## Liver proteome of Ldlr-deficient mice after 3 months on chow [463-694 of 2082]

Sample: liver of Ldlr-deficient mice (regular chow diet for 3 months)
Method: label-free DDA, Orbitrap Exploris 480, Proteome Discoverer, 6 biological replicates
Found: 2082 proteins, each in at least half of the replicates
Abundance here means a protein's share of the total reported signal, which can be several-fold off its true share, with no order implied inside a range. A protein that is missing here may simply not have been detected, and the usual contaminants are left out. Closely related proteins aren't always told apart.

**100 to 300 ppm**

| gene name | protein |
| --- | --- |
| Aars1 | Alanine--tRNA ligase, cytoplasmic |
| Abcb11 | Bile salt export pump |
| Acaca | Acetyl-CoA carboxylase 1 |
| Acadsb | Short/branched chain specific acyl-CoA dehydrogenase, mitochondrial |
| Acbd5 | Acyl-CoA-binding domain-containing protein 5 |
| Acot2 | Acyl-coenzyme A thioesterase 2, mitochondrial |
| Acsm5 | Acyl-coenzyme A synthetase ACSM5, mitochondrial |
| Acy3 | N-acyl-aromatic-L-amino acid amidohydrolase (carboxylate-forming) |
| Adhfe1 | Hydroxyacid-oxoacid transhydrogenase, mitochondrial |
| Akr1d1 | Aldo-keto reductase family 1 member D1 |
| Alad | Delta-aminolevulinic acid dehydratase |
| Aldh16a1 | Aldehyde dehydrogenase family 16 member A1 |
| Aldh5a1 | Succinate-semialdehyde dehydrogenase, mitochondrial |
| Aldoa | Fructose-bisphosphate aldolase A |
| Amdhd1 | Probable imidazolonepropionase |
| Apob | Apolipoprotein B-100 |
| Arf3 | ADP-ribosylation factor 3 |
| Arhgdia | Rho GDP-dissociation inhibitor 1 |
| Asgr1 | Asialoglycoprotein receptor 1 |
| Atic | Bifunctional purine biosynthesis protein ATIC |
| Atox1 | Copper transport protein ATOX1 |
| Atp2b4 | Plasma membrane calcium-transporting ATPase 4 |
| Atp5f1e | ATP synthase F(1) complex subunit epsilon, mitochondrial |
| Atp6v1a | V-type proton ATPase catalytic subunit A |
| Bckdha | 2-oxoisovalerate dehydrogenase subunit alpha |
| Bpnt1 | 3'(2'),5'-bisphosphate nucleotidase 1 |
| Cand1 | Cullin-associated NEDD8-dissociated protein 1 |
| Cap1 | Adenylyl cyclase-associated protein 1 |
| Capza2 | F-actin-capping protein subunit alpha-2 |
| Cct2 | T-complex protein 1 subunit beta |
| Cct4 | T-complex protein 1 subunit delta |
| Cct5 | T-complex protein 1 subunit epsilon |
| Cct7 | T-complex protein 1 subunit eta |
| Cct8 | T-complex protein 1 subunit theta |
| Ces2c | Acylcarnitine hydrolase |
| Ces3b | Carboxylesterase 3B |
| Cisd1 | CDGSH iron-sulfur domain-containing protein 1 |
| Cmbl | Carboxymethylenebutenolidase homolog |
| Cmpk1 | UMP-CMP kinase |
| Coasy | Bifunctional coenzyme A synthase |
| Copa | Coatomer subunit alpha |
| Cops2 | COP9 signalosome complex subunit 2 |
| Coq8a | Atypical kinase COQ8A, mitochondrial |
| Cox5b | Cytochrome c oxidase subunit 5B, mitochondrial |
| Cpox | Oxygen-dependent coproporphyrinogen-III oxidase, mitochondrial |
| Cpt1a | Carnitine O-palmitoyltransferase 1, liver isoform |
| Crot | Peroxisomal carnitine O-octanoyltransferase |
| Ctsa | Carboxypeptidase |
| Ctsd | Cathepsin D |
| Ctsz | Cathepsin Z |
| Cyp2c37 | Cytochrome P450 2C37 |
| Cyp2c54 | Cytochrome P450 2C54 |
| Cyp2d22 | Cytochrome P450 |
| Cyp3a13 | Cytochrome P450 3A13 |
| Cyp4v2 | Cytochrome P450 4V2 |
| Cyp7b1 | Cytochrome P450 7B1 |
| Dars1 | Aspartate--tRNA ligase, cytoplasmic |
| Dcxr | L-xylulose reductase |
| Ddah1 | N(G),N(G)-dimethylarginine dimethylaminohydrolase 1 |
| Ddi2 | Protein DDI1 homolog 2 |
| Ddx5 | Probable ATP-dependent RNA helicase DDX5 |
| Decr2 | Peroxisomal 2,4-dienoyl-CoA reductase [(3E)-enoyl-CoA-producing] |
| Dlat | Dihydrolipoyllysine-residue acetyltransferase component of pyruvate dehydrogenase complex, mitochondrial |
| Dpp4 | Dipeptidyl peptidase 4 |
| Ebp | 3-beta-hydroxysteroid-Delta(8),Delta(7)-isomerase |
| Echdc2 | Enoyl-CoA hydratase domain-containing protein 2, mitochondrial |
| Echdc3 | Enoyl-CoA hydratase domain-containing protein 3, mitochondrial |
| Eef1b | Elongation factor 1-beta |
| Egfr | Epidermal growth factor receptor |
| Eif3a | Eukaryotic translation initiation factor 3 subunit A |
| Eif3c | Eukaryotic translation initiation factor 3 subunit C |
| Eprs1 | Bifunctional glutamate/proline--tRNA ligase |
| Erp44 | Endoplasmic reticulum resident protein 44 |
| Ethe1 | Persulfide dioxygenase ETHE1, mitochondrial |
| Fabp2 | Fatty acid-binding protein, intestinal |
| FAM120A | Constitutive coactivator of PPAR-gamma-like protein 1 |
| Farsb | Phenylalanine--tRNA ligase beta subunit |
| Fau | 40S ribosomal protein S30 |
| Fdx1 | Adrenodoxin, mitochondrial |
| Fech | Ferrochelatase, mitochondrial |
| Fga | Fibrinogen alpha chain |
| Fgb | Fibrinogen beta chain |
| Fgg | Fibrinogen gamma chain |
| Flnb | Filamin-B |
| Galm | Galactose mutarotase |
| Gc | Vitamin D-binding protein |
| Gldc | Glycine dehydrogenase (decarboxylating), mitochondrial |
| Glod4 | Glyoxalase domain-containing protein 4 |
| Gpd2 | Glycerol-3-phosphate dehydrogenase, mitochondrial |
| Gpt2 | Alanine aminotransferase 2 |
| Grpel1 | GrpE protein homolog 1, mitochondrial |
| Gstm2 | Glutathione S-transferase Mu 2 |
| Gsto1 | Glutathione S-transferase omega-1 |
| Gstt2 | Glutathione S-transferase theta-2 |
| Gstt3 | Glutathione S-transferase theta-3 |
| Gulo | L-gulonolactone oxidase |
| Gys2 | Glycogen [starch] synthase, liver |
| H1-4 | Histone H1.4 |
| H2ac25 | Histone H2A type 3 |
| Hao1 | 2-Hydroxyacid oxidase 1 |
| Hdgf | Hepatoma-derived growth factor |
| Hmgb1 | High mobility group protein B1 |
| Hnrnpu | Heterogeneous nuclear ribonucleoprotein U |
| Hoga1 | 4-hydroxy-2-oxoglutarate aldolase, mitochondrial |
| Hp | Haptoglobin |
| Hpx | Hemopexin |
| Hsd17b12 | Very-long-chain 3-oxoacyl-CoA reductase |
| Hsd17b2 | Estradiol 17-beta-dehydrogenase 2 |
| Hsd3b3 | 3 beta-hydroxysteroid dehydrogenase/Delta 5-->4-isomerase type 3 |
| Ide | Insulin-degrading enzyme |
| Isoc1 | Isochorismatase domain-containing protein 1 |
| Isoc2a | Isochorismatase domain-containing protein 2A |
| Kynu | Kynureninase |
| Lactb2 | Endoribonuclease LACTB2 |
| Lasp1 | LIM and SH3 domain protein 1 |
| Lcp1 | Plastin-2 |
| Letm1 | Mitochondrial proton/calcium exchanger protein |
| Lmna | Prelamin-A/C |
| Mccc2 | Methylcrotonoyl-CoA carboxylase beta chain, mitochondrial |
| Mettl26 | Methyltransferase-like 26 |
| Mettl7a1 | Methyltransferase-like 7A1 |
| Mgst1 | Microsomal glutathione S-transferase 1 |
| Mmut | Methylmalonyl-CoA mutase, mitochondrial |
| Mpc2 | Mitochondrial pyruvate carrier 2 |
| Mtarc1 | Mitochondrial amidoxime-reducing component 1 |
| Mtch2 | Mitochondrial carrier homolog 2 |
| Mvp | Major vault protein |
| Myl6 | Myosin light polypeptide 6 |
| Naprt | Nicotinate phosphoribosyltransferase |
| Ncl | Nucleolin |
| Ndufa13 | NADH dehydrogenase [ubiquinone] 1 alpha subcomplex subunit 13 |
| Ndufa2 | NADH dehydrogenase [ubiquinone] 1 alpha subcomplex subunit 2 |
| Ndufa8 | NADH dehydrogenase [ubiquinone] 1 alpha subcomplex subunit 8 |
| Ndufa9 | NADH dehydrogenase [ubiquinone] 1 alpha subcomplex subunit 9, mitochondrial |
| Ndufb10 | NADH dehydrogenase [ubiquinone] 1 beta subcomplex subunit 10 |
| Ndufb4 | NADH dehydrogenase [ubiquinone] 1 beta subcomplex subunit 4 |
| Ndufb6 | NADH dehydrogenase [ubiquinone] 1 beta subcomplex subunit 6 |
| Ndufb8 | NADH dehydrogenase [ubiquinone] 1 beta subcomplex subunit 8, mitochondrial |
| Ndufs3 | NADH dehydrogenase [ubiquinone] iron-sulfur protein 3, mitochondrial |
| Ndufs6 | NADH dehydrogenase [ubiquinone] iron-sulfur protein 6, mitochondrial |
| Ndufv1 | NADH dehydrogenase [ubiquinone] flavoprotein 1, mitochondrial |
| Ndufv2 | NADH dehydrogenase [ubiquinone] flavoprotein 2, mitochondrial |
| Nqo2 | Ribosyldihydronicotinamide dehydrogenase [quinone] |
| Oplah | 5-oxoprolinase |
| Pa2g4 | Proliferation-associated protein 2G4 |
| Papss2 | Bifunctional 3'-phosphoadenosine 5'-phosphosulfate synthase 2 |
| Pcbd1 | Pterin-4-alpha-carbinolamine dehydratase |
| Pcbp1 | Poly(rC)-binding protein 1 |
| Pdha1 | Pyruvate dehydrogenase E1 component subunit alpha, somatic form, mitochondrial |
| Pgd | 6-phosphogluconate dehydrogenase, decarboxylating |
| Pgls | 6-phosphogluconolactonase |
| Phyh | Phytanoyl-CoA dioxygenase, peroxisomal |
| Plec | Plectin |
| Pm20d1 | N-fatty-acyl-amino acid synthase/hydrolase PM20D1 |
| Pnp | Purine nucleoside phosphorylase |
| Pnpo | Pyridoxine-5'-phosphate oxidase |
| Pon1 | Serum paraoxonase/arylesterase 1 |
| Ppp2r1a | Serine/threonine-protein phosphatase 2A 65 kDa regulatory subunit A alpha isoform |
| Prdx4 | Peroxiredoxin-4 |
| Prkcsh | Glucosidase 2 subunit beta |
| Psma3 | Proteasome subunit alpha type-3 |
| Psma5 | Proteasome subunit alpha type-5 |
| Psma6 | Proteasome subunit alpha type-6 |
| Psma7 | Proteasome subunit alpha type-7 |
| Psmb6 | Proteasome subunit beta type-6 |
| Psmc2 | 26S proteasome regulatory subunit 7 |
| Psmc3 | 26S proteasome regulatory subunit 6A |
| Psmc4 | 26S proteasome regulatory subunit 6B |
| Psmc6 | 26S proteasome regulatory subunit 10B |
| Psme1 | Proteasome activator complex subunit 1 |
| Ptbp1 | Polypyrimidine tract-binding protein 1 |
| Ptms | Parathymosin |
| Pura | Transcriptional activator protein Pur-alpha |
| Rab11b | Ras-related protein Rab-11B |
| Rab7a | Ras-related protein Rab-7a |
| Rars1 | Arginine--tRNA ligase, cytoplasmic |
| Rpl10 | Large ribosomal subunit protein uL16 |
| Rpl15 | Large ribosomal subunit protein eL15 |
| Rpl18a | Large ribosomal subunit protein eL20 |
| Rpl19 | Large ribosomal subunit protein eL19 |
| Rpl23 | Large ribosomal subunit protein uL14 |
| Rpl28 | Large ribosomal subunit protein eL28 |
| Rpl30 | Large ribosomal subunit protein eL30 |
| Rpl34 | Large ribosomal subunit protein eL34 |
| Rpl35 | Large ribosomal subunit protein uL29 |
| Rpl35a | Large ribosomal subunit protein eL33 |
| Rpl36 | Large ribosomal subunit protein eL36 |
| Rpl38 | Large ribosomal subunit protein eL38 |
| Rplp0 | Large ribosomal subunit protein uL10 |
| Rpn2 | Dolichyl-diphosphooligosaccharide--protein glycosyltransferase subunit 2 |
| Rps10 | Small ribosomal subunit protein eS10 |
| Rps17 | Small ribosomal subunit protein eS17 |
| Rps21 | Small ribosomal subunit protein eS21 |
| Rps23 | Small ribosomal subunit protein uS12 |
| Rps24 | Small ribosomal subunit protein eS24 |
| Rps26 | Small ribosomal subunit protein eS26 |
| Rps28 | Small ribosomal subunit protein eS28 |
| Rps29 | Small ribosomal subunit protein uS14 |
| Rps5 | Small ribosomal subunit protein uS7 |
| Sar1b | Small COPII coat GTPase SAR1B |
| Sec31a | Protein transport protein Sec31A |
| Sephs2 | Selenide, water dikinase 2 |
| Serpina1a | Alpha-1-antitrypsin 1-1 |
| Sfpq | Splicing factor, proline- and glutamine-rich |
| Slc25a1 | Tricarboxylate transport protein, mitochondrial |
| Slc25a10 | Mitochondrial dicarboxylate carrier |
| Slc25a20 | Mitochondrial carnitine/acylcarnitine carrier protein |
| Slc25a22 | Mitochondrial glutamate carrier 1 |
| Srsf3 | Serine/arginine-rich splicing factor 3 |
| Ssr4 | Signal sequence receptor subunit delta |
| St13 | Hsc70-interacting protein |
| Stip1 | Stress-induced-phosphoprotein 1 |
| Sult1a1 | Sulfotransferase |
| Syncrip | Heterogeneous nuclear ribonucleoprotein Q |
| Tars1 | Threonine--tRNA ligase 1, cytoplasmic |
| Tcp1 | T-complex protein 1 subunit alpha |
| Tgm2 | Protein-glutamine gamma-glutamyltransferase 2 |
| Tmed10 | Transmembrane emp24 domain-containing protein 10 |
| Tmem205 | Transmembrane protein 205 |
| Tmsb4x | Thymosin beta-4 |
| Tpp1 | Tripeptidyl-peptidase 1 |
| Tpt1 | Translationally-controlled tumor protein |
| Ttc38 | Tetratricopeptide repeat protein 38 |
| Ttr | Transthyretin |
| Tubb2a | Tubulin beta-2A chain |
| Txndc5 | Thioredoxin domain-containing protein 5 |
| Uqcrfs1 | Cytochrome b-c1 complex subunit Rieske, mitochondrial |
| Urah | 5-hydroxyisourate hydrolase |
| Vdac3 | Voltage-dependent anion-selective channel protein 3 |
| Vim | Vimentin |
| Wdr1 | WD repeat-containing protein 1 |
| Xylb | Xylulose kinase |